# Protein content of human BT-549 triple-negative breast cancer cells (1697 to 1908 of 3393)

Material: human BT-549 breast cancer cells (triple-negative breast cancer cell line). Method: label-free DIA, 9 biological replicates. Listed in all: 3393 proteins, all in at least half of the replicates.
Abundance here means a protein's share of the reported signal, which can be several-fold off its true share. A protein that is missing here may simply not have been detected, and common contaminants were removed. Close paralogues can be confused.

Peptidyl-prolyl cis-trans isomerase-like 1 (PPIL1) [Q9Y3C6]: 67 ppm; H/ACA ribonucleoprotein complex subunit 1 (GAR1) [Q9NY12]: 67 ppm; Cold-inducible RNA-binding protein (CIRBP) [Q14011]: 67 ppm; Protein flightless-1 homolog (FLII) [Q13045]: 67 ppm; Serine/arginine-rich splicing factor 11 (SRSF11) [Q05519]: 67 ppm; E3 ubiquitin/ISG15 ligase TRIM25 (TRIM25) [Q14258]: 67 ppm; BUB3-interacting and GLEBS motif-containing protein ZNF207 (ZNF207) [O43670]: 66 ppm; 3-mercaptopyruvate sulfurtransferase (MPST) [P25325]: 66 ppm; Structural maintenance of chromosomes protein 2 (SMC2) [O95347]: 66 ppm; RNA-binding protein 15 (RBM15) [Q96T37]: 66 ppm; Tyrosine-protein kinase BAZ1B (BAZ1B) [Q9UIG0]: 66 ppm; Xaa-Pro dipeptidase (PEPD) [P12955]: 66 ppm; Telomerase RNA component interacting RNase (TRIR) [Q9BQ61]: 65 ppm; Wolframin (WFS1) [O76024]: 65 ppm; Ethylmalonyl-CoA decarboxylase (ECHDC1) [Q9NTX5]: 65 ppm; EKC/KEOPS complex subunit LAGE3 (LAGE3) [Q14657]: 65 ppm; Serine/arginine-rich splicing factor 5 (SRSF5) [Q13243]: 65 ppm; Protein FAM98B (FAM98B) [Q52LJ0]: 65 ppm.
Secernin-1 (SCRN1) [Q12765]: 65 ppm; UDP-N-acetylglucosamine--dolichyl-phosphate N-acetylglucosaminephosphotransferase (DPAGT1) [Q9H3H5]: 65 ppm; Ras-related protein Rab-5B (RAB5B) [P61020]: 65 ppm; WW domain-binding protein 11 (WBP11) [Q9Y2W2]: 65 ppm; Kinesin-like protein KIF11 (KIF11) [P52732]: 65 ppm; THUMP domain-containing protein 1 (THUMPD1) [Q9NXG2]: 65 ppm; AP-1 complex subunit beta-1 (AP1B1) [Q10567]: 65 ppm; COP9 signalosome complex subunit 5 (COPS5) [Q92905]: 65 ppm; Ras-related protein Rab-31 (RAB31) [Q13636]: 65 ppm; WD40 repeat-containing protein SMU1 (SMU1) [Q2TAY7]: 65 ppm; Deoxyuridine 5'-triphosphate nucleotidohydrolase, mitochondrial (DUT) [P33316]: 64 ppm; LEM domain-containing protein 2 (LEMD2) [Q8NC56]: 64 ppm; Glutamine amidotransferase-like class 1 domain-containing protein 3, mitochondrial (GATD3) [P0DPI2]: 64 ppm; Mitochondrial proton/calcium exchanger protein (LETM1) [O95202]: 64 ppm; Ribosomal oxygenase 1 (RIOX1) [Q9H6W3]: 64 ppm; Adenylate kinase isoenzyme 6 (AK6) [Q9Y3D8]: 64 ppm; Actin-related protein 2/3 complex subunit 5-like protein (ARPC5L) [Q9BPX5]: 64 ppm; Twinfilin-1 (TWF1) [Q12792]: 64 ppm.
Glucocorticoid receptor (NR3C1) [P04150]: 64 ppm; Oxidized purine nucleoside triphosphate hydrolase (NUDT1) [P36639]: 64 ppm; U4/U6.U5 tri-snRNP-associated protein 1 (SART1) [O43290]: 64 ppm; Translocation protein SEC62 (SEC62) [Q99442]: 64 ppm; Protein diaphanous homolog 1 (DIAPH1) [O60610]: 64 ppm; Protein LZIC (LZIC) [Q8WZA0]: 63 ppm; Ubiquitin-like modifier-activating enzyme ATG7 (ATG7) [O95352]: 63 ppm; Eukaryotic translation elongation factor 1 epsilon-1 (EEF1E1) [O43324]: 63 ppm; Mitochondrial-processing peptidase subunit alpha (PMPCA) [Q10713]: 63 ppm; Ras-related GTP-binding protein C (RRAGC) [Q9HB90]: 63 ppm; L-aminoadipate-semialdehyde dehydrogenase-phosphopantetheinyl transferase (AASDHPPT) [Q9NRN7]: 63 ppm; Caveolin-2 (CAV2) [P51636]: 63 ppm; AP-2 complex subunit alpha-2 (AP2A2) [O94973]: 63 ppm; Alpha-ketoglutarate dehydrogenase component 4 (KGD4) [P82909]: 63 ppm; DnaJ homolog subfamily C member 7 (DNAJC7) [Q99615]: 63 ppm; Cysteine--tRNA ligase, cytoplasmic (CARS1) [P49589]: 63 ppm; SWI/SNF complex subunit SMARCC2 (SMARCC2) [Q8TAQ2]: 63 ppm; Protein phosphatase methylesterase 1 (PPME1) [Q9Y570]: 63 ppm.
Ubiquitin carboxyl-terminal hydrolase isozyme L5 (UCHL5) [Q9Y5K5]: 63 ppm; cAMP-dependent protein kinase type II-alpha regulatory subunit (PRKAR2A) [P13861]: 63 ppm; Mitochondrial intermembrane space import and assembly protein 40 (CHCHD4) [Q8N4Q1]: 63 ppm; Ankyrin-1 (ANK1) [P16157]: 63 ppm; Protein DDI1 homolog 2 (DDI2) [Q5TDH0]: 63 ppm; Glia-derived nexin (SERPINE2) [P07093]: 62 ppm; Core-binding factor subunit beta (CBFB) [Q13951]: 62 ppm; TSC22 domain family protein 2 (TSC22D2) [O75157]: 62 ppm; S-adenosylhomocysteine hydrolase-like protein 1 (AHCYL1) [O43865]: 62 ppm; Mitochondrial glutamate carrier 1 (SLC25A22) [Q9H936]: 62 ppm; Transcriptional coactivator YAP1 (YAP1) [P46937]: 62 ppm; Mitochondrial import receptor subunit TOM34 (TOMM34) [Q15785]: 62 ppm; Ceramide synthase 2 (CERS2) [Q96G23]: 62 ppm; ATP-binding cassette sub-family D member 3 (ABCD3) [P28288]: 62 ppm; Sorting nexin-9 (SNX9) [Q9Y5X1]: 62 ppm; Deoxynucleoside triphosphate triphosphohydrolase SAMHD1 (SAMHD1) [Q9Y3Z3]: 61 ppm; Survival motor neuron protein (SMN1) [Q16637]: 61 ppm; Structural maintenance of chromosomes protein 4 (SMC4) [Q9NTJ3]: 61 ppm.
Neural cell adhesion molecule 1 (NCAM1) [P13591]: 61 ppm; Beta-2-microglobulin (B2M) [P61769]: 61 ppm; Phospholipid scramblase 1 (PLSCR1) [O15162]: 61 ppm; Serine/threonine-protein kinase 3 (STK3) [Q13188]: 61 ppm; FAS-associated factor 1 (FAF1) [Q9UNN5]: 61 ppm; Muscleblind-like protein 1 (MBNL1) [Q9NR56]: 61 ppm; Erlin-2 (ERLIN2) [O94905]: 61 ppm; Replication factor C subunit 4 (RFC4) [P35249]: 61 ppm; 3'-5' exoribonuclease 1 (ERI1) [Q8IV48]: 61 ppm; Sodium-coupled neutral amino acid symporter 2 (SLC38A2) [Q96QD8]: 61 ppm; Zinc finger protein 638 (ZNF638) [Q14966]: 61 ppm; Trafficking protein particle complex subunit 3 (TRAPPC3) [O43617]: 61 ppm; Insulin-degrading enzyme (IDE) [P14735]: 61 ppm; NADH dehydrogenase [ubiquinone] 1 alpha subcomplex subunit 2 (NDUFA2) [O43678]: 61 ppm; Cytochrome b-c1 complex subunit 9 (UQCR10) [Q9UDW1]: 60 ppm; Serine/threonine-protein kinase 24 (STK24) [Q9Y6E0]: 60 ppm; Proline-rich AKT1 substrate 1 (AKT1S1) [Q96B36]: 60 ppm; Torsin-1A-interacting protein 1 (TOR1AIP1) [Q5JTV8]: 60 ppm.
Aspartyl aminopeptidase (DNPEP) [Q9ULA0]: 60 ppm; NADH dehydrogenase [ubiquinone] 1 beta subcomplex subunit 1 (NDUFB1) [O75438]: 60 ppm; Transcriptional regulator protein Pur-beta (PURB) [Q96QR8]: 60 ppm; Integrin alpha-V (ITGAV) [P06756]: 60 ppm; Intercellular adhesion molecule 1 (ICAM1) [P05362]: 60 ppm; Ras-related protein Rap-2b (RAP2B) [P61225]: 60 ppm; Selenide, water dikinase 1 (SEPHS1) [P49903]: 60 ppm; Nuclear receptor coactivator 5 (NCOA5) [Q9HCD5]: 60 ppm; Protein PRRC2C (PRRC2C) [Q9Y520]: 60 ppm; Mitochondrial carrier homolog 1 (MTCH1) [Q9NZJ7]: 60 ppm; Ankyrin repeat domain-containing protein 17 (ANKRD17) [O75179]: 60 ppm; SUN domain-containing protein 1 (SUN1) [O94901]: 60 ppm; Ubiquitin-like modifier-activating enzyme 6 (UBA6) [A0AVT1]: 60 ppm; Cadherin-2 (CDH2) [P19022]: 59 ppm; ER membrane protein complex subunit 8 (EMC8) [O43402]: 59 ppm; CCAAT/enhancer-binding protein zeta (CEBPZ) [Q03701]: 59 ppm; DnaJ homolog subfamily C member 10 (DNAJC10) [Q8IXB1]: 59 ppm; Adenylosuccinate synthetase isozyme 2 (ADSS2) [P30520]: 59 ppm.
Interleukin-1 receptor-associated kinase 1 (IRAK1) [P51617]: 59 ppm; 3-hydroxyisobutyrate dehydrogenase, mitochondrial (HIBADH) [P31937]: 59 ppm; Carbonic anhydrase 4 (CA4) [P22748]: 59 ppm; Phosphatidylinositol 5-phosphate 4-kinase type-2 alpha (PIP4K2A) [P48426]: 59 ppm; Adenylosuccinate lyase (ADSL) [P30566]: 59 ppm; 2-oxoisovalerate dehydrogenase subunit alpha, mitochondrial (BCKDHA) [P12694]: 59 ppm; Uridine 5'-monophosphate synthase (UMPS) [P11172]: 59 ppm; Probable cysteine--tRNA ligase, mitochondrial (CARS2) [Q9HA77]: 59 ppm; PHD finger protein 6 (PHF6) [Q8IWS0]: 59 ppm; Heterogeneous nuclear ribonucleoprotein L-like (HNRNPLL) [Q8WVV9]: 59 ppm; RRP12-like protein (RRP12) [Q5JTH9]: 58 ppm; 2-iminobutanoate/2-iminopropanoate deaminase (RIDA) [P52758]: 58 ppm; Quinone oxidoreductase (CRYZ) [Q08257]: 58 ppm; Outer mitochondrial transmembrane helix translocase (ATAD1) [Q8NBU5]: 58 ppm; Cleavage and polyadenylation specificity factor subunit 6 (CPSF6) [Q16630]: 58 ppm; Endoplasmic reticulum-Golgi intermediate compartment protein 1 (ERGIC1) [Q969X5]: 58 ppm; CCR4-NOT transcription complex subunit 1 (CNOT1) [A5YKK6]: 58 ppm; Heat shock 70 kDa protein 4L (HSPA4L) [O95757]: 58 ppm.
Ubiquitin recognition factor in ER-associated degradation protein 1 (UFD1) [Q92890]: 58 ppm; UPF0696 protein C11orf68 (C11orf68) [Q9H3H3]: 58 ppm; Glutathione synthetase (GSS) [P48637]: 58 ppm; Zinc finger CCCH-type antiviral protein 1 (ZC3HAV1) [Q7Z2W4]: 58 ppm; Torsin-1A-interacting protein 2 (TOR1AIP2) [Q8NFQ8]: 58 ppm; Protein kinase C and casein kinase substrate in neurons protein 2 (PACSIN2) [Q9UNF0]: 58 ppm; Zinc finger CCCH domain-containing protein 15 (ZC3H15) [Q8WU90]: 58 ppm; U3 small nucleolar RNA-associated protein 14 homolog A (UTP14A) [Q9BVJ6]: 58 ppm; CLIP-associating protein 1 (CLASP1) [Q7Z460]: 57 ppm; MKI67 FHA domain-interacting nucleolar phosphoprotein (NIFK) [Q9BYG3]: 57 ppm; Toll-interacting protein (TOLLIP) [Q9H0E2]: 57 ppm; Malectin (MLEC) [Q14165]: 57 ppm; Dynactin subunit 3 (DCTN3) [O75935]: 57 ppm; Signal recognition particle subunit SRP54 (SRP54) [P61011]: 57 ppm; Large ribosomal subunit protein uL11m (MRPL11) [Q9Y3B7]: 57 ppm; Exosome complex component RRP43 (EXOSC8) [Q96B26]: 57 ppm; Succinate--CoA ligase [ADP-forming] subunit beta, mitochondrial (SUCLA2) [Q9P2R7]: 57 ppm; sn-1-specific diacylglycerol lipase ABHD11 (ABHD11) [Q8NFV4]: 57 ppm.
Squalene synthase (FDFT1) [P37268]: 57 ppm; Serine/threonine-protein kinase A-Raf (ARAF) [P10398]: 57 ppm; Splicing factor 3B subunit 5 (SF3B5) [Q9BWJ5]: 57 ppm; Nuclear pore complex protein Nup88 (NUP88) [Q99567]: 57 ppm; Transmembrane protein 106B (TMEM106B) [Q9NUM4]: 57 ppm; Charged multivesicular body protein 3 (CHMP3) [Q9Y3E7]: 57 ppm; Cold shock domain-containing protein E1 (CSDE1) [O75534]: 56 ppm; Coiled-coil domain-containing protein 134 (CCDC134) [Q9H6E4]: 56 ppm; Double-strand-break repair protein rad21 homolog (RAD21) [O60216]: 56 ppm; Protein Red (IK) [Q13123]: 56 ppm; Pre-mRNA-processing factor 6 (PRPF6) [O94906]: 56 ppm; Serine/threonine-protein phosphatase 2A 65 kDa regulatory subunit A beta isoform (PPP2R1B) [P30154]: 56 ppm; NADH dehydrogenase [ubiquinone] 1 alpha subcomplex subunit 7 (NDUFA7) [O95182]: 56 ppm; Acyl-CoA 6-desaturase (FADS2) [O95864]: 56 ppm; Aldo-keto reductase family 1 member A1 (AKR1A1) [P14550]: 56 ppm; Focal adhesion kinase 1 (PTK2) [Q05397]: 56 ppm; Carnitine O-palmitoyltransferase 1, liver isoform (CPT1A) [P50416]: 56 ppm; DNA (cytosine-5)-methyltransferase 1 (DNMT1) [P26358]: 56 ppm.
Cleavage and polyadenylation specificity factor subunit 3 (CPSF3) [Q9UKF6]: 56 ppm; Ferrochelatase, mitochondrial (FECH) [P22830]: 56 ppm; Tropomodulin-3 (TMOD3) [Q9NYL9]: 56 ppm; Proteasome inhibitor PI31 subunit (PSMF1) [Q92530]: 55 ppm; Hepatocyte growth factor-regulated tyrosine kinase substrate (HGS) [O14964]: 55 ppm; Uroporphyrinogen decarboxylase (UROD) [P06132]: 55 ppm; Opioid growth factor receptor (OGFR) [Q9NZT2]: 55 ppm; Coatomer subunit gamma-2 (COPG2) [Q9UBF2]: 55 ppm; NPC intracellular cholesterol transporter 2 (NPC2) [P61916]: 55 ppm; Adapter molecule crk (CRK) [P46108]: 55 ppm; Ribonucleases P/MRP protein subunit POP1 (POP1) [Q99575]: 55 ppm; Protein phosphatase 3 catalytic subunit alpha (PPP3CA) [Q08209]: 55 ppm; DNA-directed RNA polymerases I, II, and III subunit RPABC3 (POLR2H) [P52434]: 55 ppm; Ubiquitin carboxyl-terminal hydrolase 39 (USP39) [Q53GS9]: 55 ppm; Heme-binding protein 1 (HEBP1) [Q9NRV9]: 55 ppm; Neuronal calcium sensor 1 (NCS1) [P62166]: 54 ppm; NADH dehydrogenase [ubiquinone] 1 beta subcomplex subunit 8, mitochondrial (NDUFB8) [O95169]: 54 ppm; Plastin-1 (PLS1) [Q14651]: 54 ppm.
Exosome RNA helicase MTR4 (MTREX) [P42285]: 54 ppm; PSME3-interacting protein (PSME3IP1) [Q9GZU8]: 54 ppm; NADH dehydrogenase [ubiquinone] iron-sulfur protein 4, mitochondrial (NDUFS4) [O43181]: 54 ppm; Eukaryotic translation initiation factor 4 gamma 3 (EIF4G3) [O43432]: 54 ppm; Creatine kinase B-type (CKB) [P12277]: 54 ppm; 1,4-alpha-glucan-branching enzyme (GBE1) [Q04446]: 54 ppm; Negative elongation factor A (NELFA) [Q9H3P2]: 54 ppm; CCA tRNA nucleotidyltransferase 1, mitochondrial (TRNT1) [Q96Q11]: 54 ppm; NADH dehydrogenase [ubiquinone] flavoprotein 2, mitochondrial (NDUFV2) [P19404]: 54 ppm; Gamma-enolase (ENO2) [P09104]: 54 ppm; Spliceosome-associated protein CWC15 homolog (CWC15) [Q9P013]: 54 ppm; Probable bifunctional dTTP/UTP pyrophosphatase/methyltransferase protein (ASMTL) [O95671]: 54 ppm; Basal cell adhesion molecule (BCAM) [P50895]: 54 ppm; Major prion protein (PRNP) [P04156]: 53 ppm; Endoribonuclease LACTB2 (LACTB2) [Q53H82]: 53 ppm; Cleavage and polyadenylation specificity factor subunit 7 (CPSF7) [Q8N684]: 53 ppm; Fibulin-2 (FBLN2) [P98095]: 53 ppm; DnaJ homolog subfamily A member 3, mitochondrial (DNAJA3) [Q96EY1]: 53 ppm.
Mannosyl-oligosaccharide glucosidase (MOGS) [Q13724]: 53 ppm; ATP-dependent RNA helicase DDX42 (DDX42) [Q86XP3]: 53 ppm; U3 small nucleolar RNA-interacting protein 2 (RRP9) [O43818]: 53 ppm; Cytoplasmic aconitate hydratase (ACO1) [P21399]: 53 ppm; Pyruvate carboxylase, mitochondrial (PC) [P11498]: 53 ppm; tRNA (guanine-N(7)-)-methyltransferase (METTL1) [Q9UBP6]: 53 ppm; DNA-directed RNA polymerase I subunit RPA34 (POLR1G) [O15446]: 53 ppm; U4/U6 small nuclear ribonucleoprotein Prp31 (PRPF31) [Q8WWY3]: 53 ppm; Beta-hexosaminidase subunit beta (HEXB) [P07686]: 53 ppm; Protein phosphatase 1 regulatory subunit 12A (PPP1R12A) [O14974]: 53 ppm; Nck-associated protein 1 (NCKAP1) [Q9Y2A7]: 53 ppm; Vacuolar protein sorting-associated protein 26B (VPS26B) [Q4G0F5]: 53 ppm; Oxysterol-binding protein 1 (OSBP) [P22059]: 53 ppm; ADP-ribosylation factor GTPase-activating protein 1 (ARFGAP1) [Q8N6T3]: 53 ppm.